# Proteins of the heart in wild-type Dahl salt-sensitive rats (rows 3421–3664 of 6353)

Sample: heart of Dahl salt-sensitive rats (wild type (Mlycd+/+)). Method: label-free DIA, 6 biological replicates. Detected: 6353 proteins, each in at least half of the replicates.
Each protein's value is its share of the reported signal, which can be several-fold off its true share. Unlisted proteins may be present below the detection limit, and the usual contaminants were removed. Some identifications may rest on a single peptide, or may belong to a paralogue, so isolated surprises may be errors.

Gene	Name	Amount (ppm)	Seen in
Dennd4c	DENN domain containing 4C	6.8	6/6
Pptc7	Protein phosphatase	6.8	6/6
Smpd2	Sphingomyelin phosphodiesterase 2	6.8	6/6
Cfhr2l1	Cfh protein	6.8	6/6
Sema4b	RCG24677, isoform CRA_a	6.8	6/6
G4	Uncharacterized protein C6orf47 homolog	6.8	6/6
Rida	2-iminobutanoate/2-iminopropanoate deaminase	6.8	6/6
Washc2	WASH complex subunit 2	6.8	6/6
Nudt18	8-oxo-dGDP phosphatase NUDT18	6.7	6/6
Ate1	Arginyl-tRNA--protein transferase 1	6.7	6/6
Ptrhd1	aminoacyl-tRNA hydrolase	6.7	6/6
A0A1B0GWY3	Translocase of outer mitochondrial membrane 5	6.7	6/6
Q5U2Z4	Nuclear factor kappa B subunit 2	6.7	6/6
Jcad	Junctional cadherin 5 associated	6.7	6/6
Tmtc3	dolichyl-phosphate-mannose--protein mannosyltransferase	6.7	6/6
Eri3	ERI1 exoribonuclease family member 3	6.7	6/6
Sdf2l1	Stromal cell-derived factor 2-like 1	6.7	6/6
Ptma	Prothymosin alpha	6.7	6/6
Ppie	Peptidyl-prolyl cis-trans isomerase E	6.7	6/6
Cwc15	Spliceosome-associated protein CWC15 homolog	6.7	6/6
Prpsap2	Phosphoribosyl pyrophosphate synthase-associated protein 2	6.7	6/6
Krt8	Keratin, type II cytoskeletal 8	6.7	6/6
Phax	Phosphorylated adapter RNA export protein	6.7	6/6
Gbp2	Guanylate-binding protein 2	6.6	6/6
Nop10	Nucleolar protein 10	6.6	6/6
Fmo3	Flavin-containing monooxygenase 3	6.6	6/6
Acss3	Acyl-CoA synthetase short-chain family member 3, mitochondrial	6.6	6/6
Fadd	FAS-associated death domain protein	6.6	6/6
Caskin2	Cask-interacting protein 2	6.6	6/6
Sema3b	Semaphorin 3B	6.6	6/6
Wipf1	WAS/WASL-interacting protein family member 1	6.6	6/6
Ube2z	Ubiquitin-conjugating enzyme E2 Z	6.6	6/6
Angel2	Angel homolog 2	6.6	6/6
Brd4	Bromodomain containing 4	6.6	6/6
Sema7a	Sema domain, immunoglobulin domain (Ig), and GPI membrane anchor, (Semaphorin) 7A (Predicted)	6.6	6/6
Nudt11	Nudix (nucleoside diphosphate linked moiety X)-type motif 10	6.6	6/6
Grhpr	Glyoxylate and hydroxypyruvate reductase	6.6	6/6
Selenot	Thioredoxin reductase-like selenoprotein T	6.6	6/6
Arln	Sarcoplasmic/endoplasmic reticulum calcium ATPase regulator ARLN	6.6	5/6
Csnk2a2	Casein kinase 2 alpha 2	6.6	6/6
Endod1	Endonuclease domain containing 1	6.6	6/6
Clic2	Chloride intracellular channel protein 2	6.6	6/6
AC132020.1	28S ribosomal protein S36, mitochondrial	6.6	6/6
Mms19	MMS19 nucleotide excision repair protein	6.6	6/6
Gucy1a1	Guanylate cyclase soluble subunit alpha-1	6.6	6/6
Gypc	Glycophorin-C	6.6	6/6
Fkbp11	peptidylprolyl isomerase	6.6	6/6
Tnik	TRAF2 and NCK interacting kinase	6.6	6/6
Trappc10	Trafficking protein particle complex subunit 10	6.6	6/6
Nemf	Nuclear export mediator factor	6.5	6/6
Rabl6	RAB, member RAS oncogene family-like 6	6.5	6/6
Psmb8	Proteasome subunit beta type-8	6.5	6/6
Angptl2	Angiopoietin-like 2	6.5	6/6
Xrn2	5'-3' exoribonuclease	6.5	6/6
Tbc1d10a	TBC1 domain family, member 10a	6.5	6/6
Necap2	Adaptin ear-binding coat-associated protein 2	6.5	6/6
Pex16	Peroxisomal membrane protein PEX16	6.5	6/6
Exosc9	Exosome complex component RRP45	6.5	6/6
Trip4	Activating signal cointegrator 1	6.5	6/6
Copz2	Coatomer subunit zeta	6.5	6/6
Ube2g2	Ube2g2 protein	6.5	6/6
Abcg3l2	ATP-binding cassette, subfamily G (WHITE), member 3-like 2	6.5	6/6
Rpusd4	Pseudouridylate synthase RPUSD4, mitochondrial	6.5	6/6
Yipf4	Protein YIPF4	6.5	6/6
Ubqln1	Ubiquilin-1	6.5	6/6
Csrp2	Cysteine and glycine-rich protein 2	6.5	6/6
Dcx	Neuronal migration protein doublecortin	6.5	6/6
Q6AY72	UPF0449 protein C19orf25 homolog	6.5	6/6
Stat5b	Signal transducer and activator of transcription 5B	6.5	6/6
Exosc6	Exosome component 6	6.5	6/6
Samd4a	Protein Smaug homolog 1	6.5	6/6
Ppox	Amine oxidase	6.5	6/6
Cbx1	Chromobox 1	6.5	6/6
Pkig	cAMP-dependent protein kinase inhibitor gamma	6.4	6/6
Tp53bp1	Tumor protein p53 binding protein 1	6.4	6/6
Arih2	RBR-type E3 ubiquitin transferase	6.4	6/6
Nubp2	Cytosolic Fe-S cluster assembly factor NUBP2	6.4	6/6
Fip1l1	Pre-mRNA 3'-end-processing factor FIP1	6.4	6/6
Rhob	Rho-related GTP-binding protein RhoB	6.4	6/6
Ctnnbl1	Beta-catenin-like protein 1	6.4	6/6
A0A8I6A9G4	Ig-like domain-containing protein	6.4	6/6
Cd200	OX-2 membrane glycoprotein	6.4	6/6
ENSRNOG00000065855	Ig-like domain-containing protein	6.4	6/6
A0A8I6AIP8	FSHD region gene 1-like 1	6.4	6/6
Scrn2	Secernin-2	6.4	6/6
Paip1	Poly(A) binding protein interacting protein 1	6.4	6/6
Ilvbl	2-hydroxyacyl-CoA lyase 2	6.4	6/6
Abcd1	ATP-binding cassette sub-family D member 1	6.4	6/6
Abhd12	Lysophosphatidylserine lipase ABHD12	6.3	6/6
Mcrip1	Mapk-regulated corepressor-interacting protein 1	6.3	6/6
Apex1	DNA repair nuclease/redox regulator APEX1	6.3	6/6
Becn1	Beclin-1	6.3	6/6
Stim1	Stromal interaction molecule 1	6.3	6/6
Exog	Endonuclease G-like 1 (Predicted), isoform CRA_d	6.3	6/6
F1M6V8	Striatin 4	6.3	6/6
Proz	Protein Z, vitamin K-dependent plasma glycoprotein	6.3	5/6
Ppp3cc	Serine/threonine-protein phosphatase	6.3	6/6
ENSRNOG00000066766	GB1/RHD3-type G domain-containing protein	6.3	5/6
Hmgb3l1	High mobility group protein B3 pseudogene	6.3	6/6
Tmbim6	Bax inhibitor 1	6.3	6/6
Coro7	Coronin-7	6.3	6/6
Dmtf1	Cyclin-D-binding Myb-like transcription factor 1	6.3	6/6
Tmem165	Putative divalent cation/proton antiporter TMEM165	6.3	6/6
Zfp592	Zinc finger protein 592	6.3	6/6
Serpind1	Heparin cofactor 2	6.3	6/6
Ccser2	Coiled-coil serine-rich protein 2	6.3	6/6
Txnl4a	N-terminal amino-acid N(alpha)-acetyltransferase NatA	6.3	6/6
C1qtnf9	C1q and TNF related 9	6.3	6/6
Wdr91	WD repeat-containing protein 91	6.3	6/6
Nde1	Nuclear distribution protein nudE homolog 1	6.2	6/6
B0K013	Chchd8 protein	6.2	6/6
Upf2	UPF2, regulator of nonsense mediated mRNA decay	6.2	6/6
App	Amyloid-beta precursor protein	6.2	6/6
Otulin	ubiquitinyl hydrolase 1	6.2	6/6
Spryd7	SPRY domain-containing protein 7	6.2	6/6
Nbas	NBAS subunit of NRZ tethering complex	6.2	6/6
Ubxn6	UBX domain protein 6	6.2	6/6
Cbx5	Cbx5 protein	6.2	6/6
Unc119b	Malectin	6.2	6/6
Tha1	Similar to threonine aldolase 1	6.2	6/6
Gsta1	Glutathione S-transferase alpha-1	6.2	5/6
Uchl5	Ubiquitin carboxyl-terminal hydrolase	6.2	6/6
Ubqln2	Ubiquilin 2	6.2	6/6
Elac2	Zinc phosphodiesterase ELAC protein 2	6.2	6/6
Tanc1	Protein TANC1	6.2	6/6
Nr3c1	Glucocorticoid receptor	6.2	6/6
Zdhhc5	Palmitoyltransferase ZDHHC5	6.2	6/6
Fkbp15	peptidylprolyl isomerase	6.2	6/6
Arhgap12	Rho GTPase activating protein 12	6.2	6/6
Abhd5	1-acylglycerol-3-phosphate O-acyltransferase ABHD5	6.2	6/6
Tmem263	Transmembrane protein 263	6.2	6/6
Slc4a3	Anion exchange protein 3	6.2	6/6
Papss1	3'-phosphoadenosine 5'-phosphosulfate synthase 1	6.2	6/6
Sun1	Sad1 and UNC84 domain containing 1	6.2	6/6
Dpm1	Dolichol-phosphate mannosyltransferase subunit 1	6.2	6/6
Trak2	Trafficking kinesin-binding protein 2	6.2	6/6
F7EWC5	Ly6-C antigen	6.1	6/6
Kif3b	Kinesin-like protein	6.1	6/6
Cpb2	Carboxypeptidase B2	6.1	6/6
Blk	Tyrosine-protein kinase	6.1	6/6
Fgd5	FYVE, RhoGEF and PH domain containing 5	6.1	6/6
A0A0G2JV03	Solute carrier family 25 (pyrimidine nucleotide carrier ), member 36-like 1	6.1	6/6
Csk	Tyrosine-protein kinase CSK	6.1	6/6
Fmnl3	Formin-like 3	6.1	6/6
A0A8I5ZJ57	FACT complex subunit	6.1	6/6
A0A0G2K916	Eukaryotic translation initiation factor 4E binding protein 3	6.1	6/6
Col3a1	Collagen alpha-1(III) chain	6.1	6/6
Rcc2	Regulator of chromosome condensation 2	6.1	6/6
Enpp1	Ectonucleotide pyrophosphatase/phosphodiesterase family member 1	6.1	6/6
Ldaf1	Lipid droplet assembly factor 1	6.1	5/6
Prxl2a	Peroxiredoxin-like 2A	6.1	6/6
Mrrf	Ribosome-recycling factor, mitochondrial	6.1	6/6
Sphkap	A-kinase anchor protein SPHKAP	6.1	6/6
Stau2	Double-stranded RNA-binding protein Staufen homolog 2	6.1	6/6
Rab8a	Ras-related protein Rab-8A	6.1	6/6
Dgkz	Diacylglycerol kinase zeta	6.1	6/6
Postn	Periostin	6.1	6/6
Pla2g4a	Cytosolic phospholipase A2	6.1	6/6
Uqcc4	Ubiquinol-cytochrome c reductase complex assembly factor 4	6.1	6/6
Rab3gap2	Rab3 GTPase-activating protein non-catalytic subunit	6.1	6/6
Pde3a	cGMP-inhibited 3',5'-cyclic phosphodiesterase 3A	6.1	6/6
Itgav	Integrin subunit alpha V	6.1	6/6
Kdm5a	[histone H3]-trimethyl-L-lysine(4) demethylase	6.1	6/6
Abcc9	ATP-binding cassette sub-family C member 9	6.1	6/6
Galk1	Galactokinase 1	6.1	6/6
Ephb4	receptor protein-tyrosine kinase	6.1	6/6
Cog6	Conserved oligomeric Golgi complex subunit 6	6.1	6/6
Ddx50	RNA helicase	6.1	6/6
Lsm5	U6 snRNA-associated Sm-like protein LSm5	6	6/6
Ahsa2	Activator of HSP90 ATPase homolog 2	6	6/6
Stam	Signal transducing adaptor molecule	6	6/6
Arhgap31	Cdc42 GTPase-activating protein (Predicted)	6	6/6
Lrrc14b	Leucine rich repeat containing 14B	6	6/6
Pcf11	PCF11 cleavage and polyadenylation factor subunit	6	6/6
Gar1	H/ACA ribonucleoprotein complex subunit 1	6	6/6
Cep131	Centrosomal protein 131	6	6/6
Cog5	Conserved oligomeric Golgi complex subunit 5	6	6/6
Lgals9	Galectin-9	6	6/6
Scamp2	Secretory carrier-associated membrane protein	6	6/6
Arrb1	Beta-arrestin-1	6	6/6
Prkca	Protein kinase C alpha type	6	6/6
Bcl2l1	Bcl-2-like protein 1	6	6/6
Orc1	Origin recognition complex subunit 1	6	6/6
Sbds	Ribosome maturation protein SBDS	6	6/6
Ppp1r9b	Neurabin-2	6	6/6
Dmac2	Distal membrane-arm assembly complex protein 2	6	6/6
Fmnl2	Formin-like 2	6	6/6
Jmjd7	Jumonji domain containing 7	6	6/6
Exoc7	Exocyst complex component 7	6	6/6
Il1rap	Interleukin-1 receptor accessory protein	6	6/6
Use1	Vesicle transport protein USE1	6	6/6
Nrbp1	Nuclear receptor binding protein 1	6	6/6
Ehhadh	Peroxisomal bifunctional enzyme	6	6/6
Setd6	N-lysine methyltransferase SETD6	6	6/6
Snrpb2	RCG27500, isoform CRA_c	5.9	6/6
Alkbh7	AlkB homolog 7	5.9	6/6
Fbxw5	F-box/WD repeat-containing protein 5	5.9	6/6
Plekha1	Pleckstrin homology domain containing A1	5.9	5/6
Efhd1	EF-hand domain family, member D1	5.9	4/6
Rars2	arginine--tRNA ligase	5.9	6/6
Dnajc7	DnaJ heat shock protein family (Hsp40) member C7	5.9	6/6
Foxk1	Forkhead box K1	5.9	6/6
Sirpa	Tyrosine-protein phosphatase non-receptor type substrate 1	5.9	6/6
Yipf3	Protein YIPF3	5.9	6/6
Wdr77	Methylosome protein WDR77	5.9	6/6
Epdr1	Mammalian ependymin-related protein 1	5.9	6/6
Neb	Nebulin	5.9	6/6
ENSRNOG00000070249	Globin family profile domain-containing protein	5.9	6/6
Raver1	Ribonucleoprotein PTB-binding 1	5.9	6/6
Cobl	Protein cordon-bleu	5.9	6/6
Trim47	Similar to Tripartite motif protein 47	5.9	6/6
Fgfr1op2	FGFR1 oncogene partner 2 homolog	5.8	6/6
A0A8I5ZTB8	Phosphatidylinositol-3,5-bisphosphate 3-phosphatase	5.8	6/6
Rbm20	RNA-binding protein 20	5.8	6/6
Sf3b4	Splicing factor 3B subunit 4	5.8	6/6
Rab24	Max dimerization protein 3	5.8	6/6
Nck1	Cytoplasmic protein	5.8	6/6
Carm1	Histone-arginine methyltransferase CARM1	5.8	6/6
Birc6	Baculoviral IAP repeat-containing 6	5.8	6/6
Sipa1	Signal-induced proliferation-associated 1	5.8	6/6
Rcn2	Reticulocalbin-2	5.8	6/6
Tia1	TIA1 cytotoxic granule-associated RNA binding protein	5.8	6/6
Dynll1	Dynein light chain 1, cytoplasmic	5.8	6/6
Naa10	N-terminal amino-acid N(alpha)-acetyltransferase NatA	5.8	6/6
Eif3m	Eukaryotic translation initiation factor 3 subunit M	5.8	6/6
Sil1	Nucleotide exchange factor SIL1	5.8	6/6
Cggbp1	CGG triplet repeat binding protein 1	5.8	6/6
Dph2	2-(3-amino-3-carboxypropyl)histidine synthase subunit 2	5.8	6/6
Tmod2	Tropomodulin-2	5.8	6/6
Osbpl3	Oxysterol-binding protein	5.8	6/6
Pcnt	Pericentrin	5.8	6/6
Cdc40	Cdc40 protein	5.8	6/6
Cdk5rap3	CDK5 regulatory subunit-associated protein 3	5.8	6/6
Crtc1	CREB-regulated transcription coactivator 1	5.8	6/6
Hsbp1	Heat shock factor-binding protein 1	5.8	6/6
Tbc1d5	TBC1 domain family, member 5	5.8	6/6
Ipo4	Importin 4	5.7	6/6
Irs1	Insulin receptor substrate 1	5.7	6/6
Gapdhl6	Similar to glyceraldehyde-3-phosphate dehydrogenase	5.7	6/6
Arhgef10l	Rho guanine nucleotide exchange factor 10 like	5.7	6/6
Cert1	Ceramide transfer protein	5.7	6/6
Cnot9	CCR4-NOT transcription complex subunit 9	5.7	6/6
Ylpm1	YLP motif-containing protein 1	5.7	6/6
Cers2	Ceramide synthase 2	5.7	6/6